# Protein abundance in mouse Renca renal carcinoma cells carrying an empty overexpression vector (rows 1–461 of 923)

Renca is a renal adenocarcinoma cell line that arose spontaneously in a BALB/c mouse and is widely used as a model of kidney cancer, including clear cell renal cell carcinoma. Smarcd1 encodes BAF60A, a subunit of the SWI/SNF (BAF) chromatin-remodelling complex that helps tether the complex to transcription factors. These cells were transduced with the empty vector and serve as the control for Smarcd1 overexpression.

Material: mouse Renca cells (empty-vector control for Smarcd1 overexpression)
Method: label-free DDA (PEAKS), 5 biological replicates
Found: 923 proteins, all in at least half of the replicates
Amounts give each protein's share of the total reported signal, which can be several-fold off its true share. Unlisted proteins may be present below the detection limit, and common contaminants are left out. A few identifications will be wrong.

gene	description	amount (%)
Vim	Vimentin	20
Ahnak	AHNAK nucleoprotein (desmoyokin)	7.6
Ppia	Peptidyl-prolyl cis-trans isomerase A	4.9
Hspa5	Endoplasmic reticulum chaperone BiP	2.5
Eno1	Alpha-enolase	1.9
Atp5f1b	ATP synthase F(1) complex catalytic subunit beta, mitochondrial	1.4
Hspd1	60 kDa heat shock protein, mitochondrial	1.4
Calm3	Calmodulin-3	1.3
Rplp2	Large ribosomal subunit protein P2	1.3
Npm1	Nucleophosmin	1.3
Pdia3	Protein disulfide-isomerase A3	1.2
Ahnak2	AHNAK nucleoprotein 2	1.1
Lgals1	Galectin-1	1.1
Cfl1	Cofilin-1	1
Lgals3	Galectin	1
Ncl	Nucleolin	0.93
Hspa8	Heat shock cognate 71 kDa protein	0.9
Hspa9	Stress-70 protein, mitochondrial	0.86
Gapdh	Glyceraldehyde-3-phosphate dehydrogenase	0.75
P4hb	Protein disulfide-isomerase	0.75
Pkm	Pyruvate kinase PKM	0.74
S100a10	Protein S100-A10	0.7
Hnrnpab	Heterogeneous nuclear ribonucleoprotein A/B	0.67
Hnrnpa2b1	Heterogeneous nuclear ribonucleoproteins A2/B1	0.67
Tpi1	Triosephosphate isomerase	0.63
Pgk1	Phosphoglycerate kinase 1	0.6
Prdx1	Peroxiredoxin-1	0.6
Plec	Plectin	0.54
Rpsa	Small ribosomal subunit protein uS2	0.51
Lmna	Prelamin-A/C	0.51
Sod1	Superoxide dismutase [Cu-Zn]	0.48
Mdh2	Malate dehydrogenase, mitochondrial	0.46
Eef1d	Elongation factor 1-delta	0.46
Aldoa	Fructose-bisphosphate aldolase	0.46
Hnrnpa3	Heterogeneous nuclear ribonucleoprotein A3	0.44
Rplp1	Large ribosomal subunit protein P1	0.43
Rps7	Small ribosomal subunit protein eS7	0.41
Actb	Actin, cytoplasmic 1	0.41
Eef1b	Elongation factor 1-beta	0.39
Eif5a	Eukaryotic translation initiation factor 5A-1	0.35
Atp5pd	ATP synthase peripheral stalk subunit d, mitochondrial	0.35
Park7	Parkinson disease protein 7 homolog	0.34
S100a4	Protein S100-A4	0.33
Srsf1	Serine/arginine-rich splicing factor 1	0.33
Eef1b2	Eukaryotic translation elongation factor 1 beta 2	0.32
Myh9	Myosin-9	0.32
S100a11	Protein S100-A11	0.32
Rps12	Small ribosomal subunit protein eS12	0.31
Calr	Calreticulin	0.31
Atox1	Copper transport protein ATOX1	0.31
Krt18	Keratin, type I cytoskeletal 18	0.31
Dstn	Destrin	0.29
Vcp	Transitional endoplasmic reticulum ATPase	0.29
G3bp1	Ras GTPase-activating protein-binding protein 1	0.28
Capg	capping protein (Actin filament), Gelsolin-like	0.28
Rps15	Small ribosomal subunit protein uS19	0.26
Dbi	Acyl-CoA-binding protein	0.26
Btf3	Transcription factor BTF3	0.26
Eef1a1	Elongation factor 1-alpha 1	0.25
Anxa1	Annexin A1	0.25
Hspe1	10 kDa heat shock protein, mitochondrial	0.24
Atp5pf	ATP synthase peripheral stalk subunit F6, mitochondrial	0.24
Atp5f1d	ATP synthase F(1) complex subunit delta, mitochondrial	0.24
Srsf3	Serine/arginine-rich splicing factor 3	0.23
Cox6b1	Cytochrome c oxidase subunit 6B1	0.23
Eif5a2	Eukaryotic translation initiation factor 5A-2	0.23
Cox5a	Cytochrome c oxidase subunit 5A, mitochondrial	0.22
Aldoart1	Fructose-bisphosphate aldolase	0.22
Set	Protein SET	0.21
Nme2	Nucleoside diphosphate kinase B	0.21
Naca	Nascent polypeptide-associated complex subunit alpha	0.21
Krt8	Keratin, type II cytoskeletal 8	0.2
Ranbp1	Ran-specific GTPase-activating protein	0.2
Fus	RNA-binding protein FUS	0.2
Hnrnpm	Heterogeneous nuclear ribonucleoprotein M	0.2
Nap1l1	Nucleosome assembly protein 1-like 1	0.19
Acta1	Actin, alpha skeletal muscle	0.19
Etfa	Electron transfer flavoprotein subunit alpha, mitochondrial	0.19
Tpm4	Tropomyosin alpha-4 chain	0.19
Tpt1	Translationally-controlled tumor protein	0.19
Ctsd	Cathepsin D	0.19
Ak1	Adenylate kinase isoenzyme 1	0.18
Hint1	Adenosine 5'-monophosphoramidase HINT1	0.18
Rps17	Small ribosomal subunit protein eS17	0.18
Gm49369	Cathepsin D	0.18
Txn	Thioredoxin	0.18
Cavin1	Caveolae-associated protein 1	0.18
Hdgf	Hepatoma-derived growth factor	0.17
Tagln2	Transgelin-2	0.17
Serbp1	Serpine1 mRNA binding protein 1	0.17
Hspe1-rs1	CPN10-like protein	0.17
Grn	Progranulin	0.17
St13	Suppression of tumorigenicity 13	0.17
Stip1	Stress-induced-phosphoprotein 1	0.16
Rps28	Small ribosomal subunit protein eS28	0.16
Hspb1	Heat shock protein beta-1	0.16
Mydgf	Myeloid-derived growth factor	0.16
Flna	Filamin, alpha	0.16
Pfn1	Profilin-1	0.15
Rbm3	RNA-binding protein 3	0.15
Myl6	Myosin light polypeptide 6	0.15
Cdv3	Protein CDV3	0.15
Anxa2	Annexin A2	0.15
Eno3	Beta-enolase	0.15
Blvrb	Flavin reductase (NADPH)	0.15
Khsrp	KH-type splicing regulatory protein	0.15
Rpl21	Large ribosomal subunit protein eL21	0.14
Ubap2l	Ubiquitin-associated protein 2-like	0.14
Rps27a	Ubiquitin-ribosomal protein eS31 fusion protein	0.14
Prdx5	Peroxiredoxin-5, mitochondrial	0.14
Hnrnpa1	Heterogeneous nuclear ribonucleoprotein A1	0.14
Crip2	Cysteine-rich protein 2	0.14
Caprin1	Caprin-1	0.14
Phb1	Prohibitin 1	0.13
Rps19	Small ribosomal subunit protein eS19	0.13
Srsf7	Serine and arginine-rich splicing factor 7	0.13
Pebp1	Phosphatidylethanolamine-binding protein 1	0.13
Rpl23	Large ribosomal subunit protein uL14	0.13
#CONTAM#ENSEMBL:ENSBTAP00000024146	(Bos taurus) similar to alpha-2-macroglobulin isoform 1	0.13
Atp5f1a	ATP synthase F(1) complex subunit alpha, mitochondrial	0.13
Sfpq	Splicing factor, proline- and glutamine-rich	0.12
Gapdhs	Glyceraldehyde-3-phosphate dehydrogenase	0.12
Rps25	Small ribosomal subunit protein eS25	0.12
Fubp1	Far upstream element (FUSE) binding protein 1	0.12
Ctsl	Procathepsin L	0.12
Manf	Mesencephalic astrocyte-derived neurotrophic factor	0.12
C1qbp	Complement component 1 Q subcomponent-binding protein, mitochondrial	0.11
Stmn1	Stathmin	0.11
Rps6	Small ribosomal subunit protein eS6	0.11
Tmod3	Tropomodulin-3	0.11
Rps3a	Small ribosomal subunit protein eS1	0.11
Plin3	Perilipin-3	0.11
Hnrnpk	Heterogeneous nuclear ribonucleoprotein K	0.11
Jpt1	Jupiter microtubule associated homolog 1	0.11
Vdac1	Non-selective voltage-gated ion channel VDAC1	0.11
Clta	Clathrin light chain	0.11
Gsn	Gelsolin	0.11
Etfb	Electron transfer flavoprotein subunit beta	0.1
Ak2	Adenylate kinase 2, mitochondrial	0.1
Rpl27a	Large ribosomal subunit protein uL15	0.1
Dpy30	Protein dpy-30 homolog	0.1
Fau	40S ribosomal protein S30	0.1
Psmc3	26S proteasome regulatory subunit 6A	0.1
Rpl23a	Large ribosomal subunit protein uL23	0.1
Sf3b2	Splicing factor 3B subunit 2	0.1
Ybx1	Y-box-binding protein 1	0.098
Cast	Calpastatin	0.095
Dbnl	Drebrin-like protein	0.094
Sqstm1	Sequestosome-1	0.094
H4c1	Histone H4	0.094
Gsto1	Glutathione S-transferase omega-1	0.093
Sf1	Splicing factor 1	0.092
Txndc5	Thioredoxin domain-containing protein 5	0.091
Flnb	Filamin-B	0.09
Eif4h	Eukaryotic translation initiation factor 4H	0.088
Aldoart2	Fructose-bisphosphate aldolase	0.088
Lasp1	LIM and SH3 domain protein 1	0.087
Bag3	BAG family molecular chaperone regulator 3	0.087
Cnn3	Calponin-3	0.087
Nap1l4	Nap1l4 protein	0.086
Mif	Macrophage migration inhibitory factor	0.085
Hist2h2aa1	Histone H2A type 2-A	0.084
Etfbl	Electron transfer flavoprotein subunit beta	0.084
Map4	Microtubule-associated protein 4	0.083
Nucb1	Nucleobindin-1	0.083
Csrp1	Cysteine and glycine-rich protein 1	0.081
Tpd52l2	Tumor protein D54	0.078
Bin1	Bridging integrator 1	0.078
Aimp1	Aminoacyl tRNA synthetase complex-interacting multifunctional protein 1	0.077
Npc2	NPC intracellular cholesterol transporter 2	0.076
Rnh1	Ribonuclease inhibitor	0.076
Alyref	THO complex subunit 4	0.075
Cct2	T-complex protein 1 subunit beta	0.074
Psmc4	26S proteasome regulatory subunit 6B	0.072
Pa2g4	Proliferation-associated protein 2G4	0.072
Rpl4	Large ribosomal subunit protein uL4	0.071
Cmpk1	UMP-CMP kinase	0.07
Mrpl12	Large ribosomal subunit protein bL12m	0.069
Psmd4	26S proteasome non-ATPase regulatory subunit 4	0.068
Gm2a	Ganglioside GM2 activator	0.067
Dctn2	Dynactin subunit 2	0.066
Matr3	Matrin-3	0.066
Psap	Prosaposin	0.066
Zyx	Zyxin	0.064
Ubxn1	UBX domain-containing protein 1	0.062
Uqcrh	Cytochrome b-c1 complex subunit 6, mitochondrial	0.062
Carhsp1	Calcium-regulated heat stable protein 1	0.062
Srrm2	Serine/arginine repetitive matrix protein 2	0.062
Mtap	S-methyl-5'-thioadenosine phosphorylase	0.062
Hsp90b1	Endoplasmin	0.062
Myl12a	Myosin, light chain 12A, regulatory, non-sarcomeric	0.061
Ndrg1	Protein NDRG1	0.061
Pgam1	Phosphoglycerate mutase 1	0.06
Hyou1	Hypoxia up-regulated protein 1	0.06
Uqcrb	Cytochrome b-c1 complex subunit 7	0.059
Pdlim1	PDZ and LIM domain protein 1	0.059
Rps21	Small ribosomal subunit protein eS21	0.059
Cbx3	Cbx3 protein	0.058
Nucb2	Nucleobindin-2	0.058
Ywhaz	14-3-3 protein zeta/delta	0.058
Dynlrb1	Dynein light chain roadblock	0.057
Ppa1	Inorganic pyrophosphatase	0.057
Cox5b	Cytochrome c oxidase subunit 5B, mitochondrial	0.057
Pin1	Peptidyl-prolyl cis-trans isomerase NIMA-interacting 1	0.056
Psmc1	26S proteasome regulatory subunit 4	0.055
Rps14	Small ribosomal subunit protein uS11	0.054
Prkcsh	Glucosidase 2 subunit beta	0.054
Ctsb	Cathepsin B	0.054
Gpx1	Glutathione peroxidase 1	0.054
Psma5	Proteasome subunit alpha type-5	0.053
Map1b	Microtubule-associated protein 1B	0.053
Srsf10	Serine/arginine-rich splicing factor 10	0.053
Tufm	Elongation factor Tu, mitochondrial	0.052
Cttn	Src substrate cortactin	0.052
Nsfl1c	NSFL1 cofactor p47	0.052
Rrbp1	Ribosome binding protein 1	0.051
Tpd52	Tumor protein D52	0.051
#CONTAM#H-INV:HIT000292931		0.051
Aco2	Aconitate hydratase, mitochondrial	0.05
Rad23b	UV excision repair protein RAD23 homolog B	0.05
Pdcd5	Programmed cell death protein 5	0.05
Nme1	Nucleoside diphosphate kinase A	0.049
Cndp2	Cytosolic non-specific dipeptidase	0.049
Arhgdia	Rho GDP-dissociation inhibitor 1	0.049
Hnrnpl	Heterogeneous nuclear ribonucleoprotein L	0.049
Txndc17	Thioredoxin domain-containing protein 17	0.049
Lpp	Lipoma-preferred partner homolog	0.049
Psip1	PC4 and SFRS1-interacting protein	0.049
Hnrnpu	Heterogeneous nuclear ribonucleoprotein U	0.048
Pdap1	28 kDa heat- and acid-stable phosphoprotein	0.048
Elavl1	ELAV-like protein 1	0.048
Atp5po	ATP synthase peripheral stalk subunit OSCP, mitochondrial	0.047
Rpl38	Large ribosomal subunit protein eL38	0.046
Ubqln1	Ubiquilin-1	0.046
Pdlim2	PDZ and LIM domain protein 2	0.046
Tnks1bp1	182 kDa tankyrase-1-binding protein	0.045
Anp32a	Acidic leucine-rich nuclear phosphoprotein 32 family member A	0.045
Eef2	Elongation factor 2	0.045
Arf1	ADP-ribosylation factor 1	0.045
Pklr	Pyruvate kinase	0.045
Timm13	Mitochondrial import inner membrane translocase subunit Tim13	0.045
Dpysl3	Dihydropyrimidinase-related protein 3	0.044
Mtpn	Myotrophin	0.044
Sparc	SPARC	0.043
Eif4b	Eukaryotic translation initiation factor 4B	0.043
Rpl22	Large ribosomal subunit protein eL22	0.043
Hnrnpf	Heterogeneous nuclear ribonucleoprotein F	0.043
Tbca	Tubulin-specific chaperone A	0.043
Hnrnph1	Heterogeneous nuclear ribonucleoprotein H	0.042
Syncrip	Synaptotagmin binding, cytoplasmic RNA interacting protein	0.042
Cda	Cytidine deaminase	0.042
Rpl12	Large ribosomal subunit protein uL11	0.041
Srsf5	Serine/arginine-rich splicing factor 5	0.041
Rps26	Small ribosomal subunit protein eS26	0.041
Rpl13	Large ribosomal subunit protein eL13	0.041
Prdx2	Peroxiredoxin-2	0.04
Snrnp70	U1 small nuclear ribonucleoprotein 70 kDa	0.039
Skp1	S-phase kinase-associated protein 1	0.038
Uqcrc1	Cytochrome b-c1 complex subunit 1, mitochondrial	0.038
Pdhb	Pyruvate dehydrogenase E1 component subunit beta, mitochondrial	0.037
Fkbp3	Peptidyl-prolyl cis-trans isomerase FKBP3	0.037
Acads	Short-chain specific acyl-CoA dehydrogenase, mitochondrial	0.037
Ndufv2	NADH dehydrogenase [ubiquinone] flavoprotein 2, mitochondrial	0.037
Pcna	Proliferating cell nuclear antigen	0.037
Crk	Adapter molecule crk	0.037
Rcn2	Reticulocalbin-2	0.037
Rps8	Small ribosomal subunit protein eS8	0.037
Fip1l1	Pre-mRNA 3'-end-processing factor FIP1	0.037
Nherf1	Na(+)/H(+) exchange regulatory cofactor NHE-RF1	0.037
Gstp1	Glutathione S-transferase P 1	0.036
Cstb	Cystatin-B	0.036
Pcbp1	Poly(rC)-binding protein 1	0.036
Hspb8	Heat shock protein beta-8	0.036
Anxa5	Annexin A5	0.036
Sf3b4	Splicing factor 3B subunit 4	0.036
Ptbp1	Polypyrimidine tract-binding protein 1	0.036
Rpl36	Large ribosomal subunit protein eL36	0.036
Hmgb1	High mobility group protein B1	0.036
Glrx5	Glutaredoxin-related protein 5, mitochondrial	0.036
Ube2l3	E2 ubiquitin-conjugating enzyme	0.036
RTRAF	RNA transcription, translation and transport factor protein	0.035
Mvp	Major vault protein	0.035
Dld	Dihydrolipoyl dehydrogenase, mitochondrial	0.035
Nenf	Neudesin	0.035
Ewsr1	Ewing sarcoma breakpoint region 1	0.035
Cnbp	CCHC-type zinc finger nucleic acid binding protein	0.035
Vcl	Vinculin	0.034
Erp29	Endoplasmic reticulum resident protein 29	0.034
Rpl17	Large ribosomal subunit protein uL22	0.034
Dnajc8	DnaJ homolog subfamily C member 8	0.034
Pdlim5	PDZ and LIM domain protein 5	0.034
Lamp1	Lysosome-associated membrane glycoprotein 1	0.033
Ddt	D-dopachrome decarboxylase	0.033
Tubb5	Tubulin beta-5 chain	0.032
Rps24	40S ribosomal protein S24	0.032
Dlst	Dihydrolipoyllysine-residue succinyltransferase component of 2-oxoglutarate dehydrogenase complex, mitochondrial	0.032
Acaa2	3-ketoacyl-CoA thiolase, mitochondrial	0.032
Atp5f1c	ATP synthase F(1) complex subunit gamma, mitochondrial	0.031
Sarnp	SAP domain-containing ribonucleoprotein	0.031
Pspc1	Paraspeckle component 1	0.031
Ubap2	Ubiquitin-associated protein 2	0.031
Eif3g	Eukaryotic translation initiation factor 3 subunit G	0.031
Ran	GTP-binding nuclear protein Ran	0.03
Nasp	Nuclear autoantigenic sperm protein	0.03
Eif6	Eukaryotic translation initiation factor 6	0.03
Ckb	Creatine kinase B-type	0.03
Eif3j2	Eukaryotic translation initiation factor 3 subunit J-B	0.029
Ubqln2	Ubiquilin-2	0.029
Pfdn2	Prefoldin subunit 2	0.029
Banf1	Barrier-to-autointegration factor	0.029
Pdia4	Protein disulfide-isomerase A4	0.029
Rpl31	Large ribosomal subunit protein eL31	0.028
Nono	Non-POU domain-containing octamer-binding protein	0.028
Tardbp	TAR DNA-binding protein 43	0.028
Sptan1	Spectrin alpha, non-erythrocytic 1	0.028
Pea15	Astrocytic phosphoprotein PEA-15	0.028
Pfdn6	Prefoldin subunit 6	0.028
Pea15a	Astrocytic phosphoprotein PEA-15	0.028
Txndc12	Thioredoxin domain-containing protein 12	0.028
Pacsin2	Protein kinase C and casein kinase substrate in neurons protein 2	0.028
Selenof	Selenoprotein F	0.027
G3bp2	Ras GTPase-activating protein-binding protein 2	0.027
Cnpy2	Canopy FGF signaling regulator 2	0.027
Rpl3	Large ribosomal subunit protein uL3	0.027
Nedd8	Ubiquitin-like protein NEDD8	0.027
Lima1	LIM domain and actin-binding protein 1	0.026
Uqcrfs1	Cytochrome b-c1 complex subunit Rieske, mitochondrial	0.026
Acat1	Acetyl-CoA acetyltransferase, mitochondrial	0.026
Lamtor5	Ragulator complex protein LAMTOR5	0.026
Calu	Calumenin	0.026
Hspa4	Heat shock 70 kDa protein 4	0.026
Hypk	Huntingtin-interacting protein K	0.025
Ldha	L-lactate dehydrogenase	0.025
Scp2	Sterol carrier protein 2	0.025
Rtn4	Reticulon-4	0.025
Cryab	Alpha-crystallin B chain	0.025
Fubp3	Far upstream element (FUSE) binding protein 3	0.025
Zpr1	Zinc finger protein ZPR1	0.024
Hdlbp	Vigilin	0.024
Mdh1	Malate dehydrogenase	0.024
Rpl27	Large ribosomal subunit protein eL27	0.024
Rpl32	Large ribosomal subunit protein eL32	0.024
Hnrnpc	Heterogeneous nuclear ribonucleoproteins C1/C2	0.024
Cstf2	Cleavage stimulation factor subunit 2	0.024
Ybx3	Y-box-binding protein 3	0.024
Fh	Fumarate hydratase, mitochondrial	0.024
Pabpc1	Polyadenylate-binding protein 1	0.024
Hnrnpdl	Heterogeneous nuclear ribonucleoprotein D-like	0.023
Nans	N-acetylneuraminate-9-phosphate synthase	0.023
Nudc	Nuclear migration protein nudC	0.023
Cdc37	Hsp90 co-chaperone Cdc37	0.023
Dnajb11	DnaJ homolog subfamily B member 11	0.023
Grpel1	GrpE protein homolog 1, mitochondrial	0.023
Tcea1	Transcription elongation factor A protein 1	0.023
Dnaja2	DnaJ homolog subfamily A member 2	0.023
Actn4	Alpha-actinin-4	0.023
Nt5c	5',3'-nucleotidase, cytosolic	0.022
Hsp90ab1	Heat shock protein HSP 90-beta	0.022
Btf3l4	Transcription factor BTF3 homolog 4	0.022
Snhg4	Small nucleolar RNA host gene 4	0.022
Rnps1	RNA-binding protein with serine-rich domain 1	0.022
H2az1	Histone H2A.Z	0.022
Ctsh	Pro-cathepsin H	0.022
Hadh	Hydroxyacyl-coenzyme A dehydrogenase, mitochondrial	0.022
Txnl1	Thioredoxin-like 1	0.022
Rps18	Small ribosomal subunit protein uS13	0.022
Rps13	Small ribosomal subunit protein uS15	0.021
Arpin	Arpin	0.021
Taf15	TATA-box binding protein associated factor 15	0.021
Creld2	Protein disulfide isomerase Creld2	0.021
Cnn2	Calponin-2	0.021
Dut	Deoxyuridine 5'-triphosphate nucleotidohydrolase	0.021
Capza1	F-actin-capping protein subunit alpha-1	0.021
Pgls	6-phosphogluconolactonase	0.021
Jpt2	Jupiter microtubule associated homolog 2	0.021
Pafah1b2	Platelet-activating factor acetylhydrolase IB subunit alpha2	0.021
Trmt112	Multifunctional methyltransferase subunit TRM112-like protein	0.021
Gm20441	glutathione transferase	0.021
Rps23	Small ribosomal subunit protein uS12	0.02
Rbm39	RNA binding motif protein 39	0.02
Snrpc	U1 small nuclear ribonucleoprotein C	0.02
Gns	N-acetylglucosamine-6-sulfatase	0.02
Rpl5	Large ribosomal subunit protein uL18	0.02
Fkbp2	Peptidyl-prolyl cis-trans isomerase FKBP2	0.02
Raly	HnRNP-associated with lethal yellow	0.02
Chmp5	Charged multivesicular body protein 5	0.02
Atp5me	ATP synthase F(0) complex subunit e, mitochondrial	0.02
Cct5	T-complex protein 1 subunit epsilon	0.02
Idh3a	Isocitrate dehydrogenase [NAD] subunit alpha, mitochondrial	0.02
Cct6a	T-complex protein 1 subunit zeta	0.02
Mpp1	55 kDa erythrocyte membrane protein	0.02
Rpl6	Large ribosomal subunit protein eL6	0.019
Snx12	Sorting nexin 12	0.019
Ostf1	Osteoclast-stimulating factor 1	0.019
Nup50	Nuclear pore complex protein Nup50	0.019
Snx3	Sorting nexin-3	0.019
Kgd4	Alpha-ketoglutarate dehydrogenase component 4	0.019
Arf2	ADP-ribosylation factor 2	0.019
Snrpa	U1 small nuclear ribonucleoprotein A	0.019
Vbp1	Prefoldin subunit 3	0.018
Atxn2l	Ataxin 2-like	0.018
Dpysl2	Dihydropyrimidinase-related protein 2	0.018
Psmb6	Proteasome subunit beta type-6	0.018
Mrpl40	Large ribosomal subunit protein mL40	0.018
Ecm1	Extracellular matrix protein 1	0.018
Cirbp	Cold-inducible RNA-binding protein	0.018
Pfdn5	Prefoldin subunit 5	0.018
Serpinh1	Serpin H1	0.018
Ndufb10	NADH dehydrogenase [ubiquinone] 1 beta subcomplex subunit 10	0.018
Prdx6	Peroxiredoxin-6	0.018
Mix23	Protein MIX23	0.018
Ddx5	Probable ATP-dependent RNA helicase DDX5	0.018
Cbx5	Chromobox protein homolog 5	0.018
Lamp2	Lysosome-associated membrane glycoprotein 2	0.018
Lrrfip1	Leucine-rich repeat flightless-interacting protein 1	0.018
Rap1b	Ras-related protein Rap-1b	0.017
Ufm1	Ubiquitin-fold modifier 1	0.017
Cavin3	Caveolae-associated protein 3	0.017
Lrpap1	Alpha-2-macroglobulin receptor-associated protein	0.017
Luc7l2	Putative RNA-binding protein Luc7-like 2	0.017
Sod3	Extracellular superoxide dismutase [Cu-Zn]	0.017
Nufip2	FMR1-interacting protein NUFIP2	0.017
Myl12b	Myosin regulatory light chain 12B	0.017
Rps3	Small ribosomal subunit protein uS3	0.017
Ezr	Ezrin	0.017
Plekho2	Pleckstrin homology domain-containing family O member 2	0.017
Nfu1	NFU1 iron-sulfur cluster scaffold homolog, mitochondrial	0.017
U2af1	Splicing factor U2AF 35 kDa subunit	0.016
Snw1	SNW domain-containing protein 1	0.016
Snrpg	Small nuclear ribonucleoprotein G	0.016
Mrps36	Mitochondrial ribosomal protein S36	0.016
Wasf2	Actin-binding protein WASF2	0.016
Dek	Protein DEK	0.015
Nolc1	Nucleolar and coiled-body phosphoprotein 1	0.015
Psmd9	26S proteasome non-ATPase regulatory subunit 9	0.015
Arpc5	Actin-related protein 2/3 complex subunit 5	0.015
Eea1	Early endosome antigen 1	0.015
Eppk1	Epiplakin 1	0.015
Lsm3	U6 snRNA-associated Sm-like protein LSm3	0.015
Apobr	Apolipoprotein B receptor	0.015
Nudt5	ADP-sugar pyrophosphatase	0.015
Snu13	NHP2-like protein 1	0.015
Rpl26	Large ribosomal subunit protein uL24	0.014
Thrap3	Thyroid hormone receptor-associated protein 3	0.014
Aldh2	Aldehyde dehydrogenase, mitochondrial	0.014
Lgals3bp	Galectin-3-binding protein	0.014
Grb2	Growth factor receptor-bound protein 2	0.014
Srsf11	Serine and arginine-rich splicing factor 11	0.014
Rpl8	Large ribosomal subunit protein uL2	0.014
Dclk1	Serine/threonine-protein kinase DCLK1	0.014
Polr2m	Polymerase (RNA) II (DNA directed) polypeptide M	0.014
Lsm7	U6 snRNA-associated Sm-like protein LSm7	0.014
Cd2ap	CD2-associated protein	0.014
Hsp90aa1	Heat shock protein HSP 90-alpha	0.014
Ttc1	Tetratricopeptide repeat protein 1	0.014
Clic1	Chloride intracellular channel protein 1	0.013
Hnrnph2	Heterogeneous nuclear ribonucleoprotein H2	0.013
Eef1a2	Elongation factor 1-alpha 2	0.013
Echs1	Enoyl-CoA hydratase, mitochondrial	0.013
Acp1	Low molecular weight phosphotyrosine protein phosphatase	0.013
Gpnmb	Glycoprotein (transmembrane) nmb	0.013

Vimentin is by far the most abundant protein, and AHNAK, galectin-1, galectin-3 and S100-A4 also rank high, which fits the mesenchymal-like character of this carcinoma line. Glycolytic enzymes, ER and mitochondrial chaperones, and ribosomal and RNA-binding proteins make up much of the rest of the top of the list. Values are shares of total protein intensity, not absolute amounts.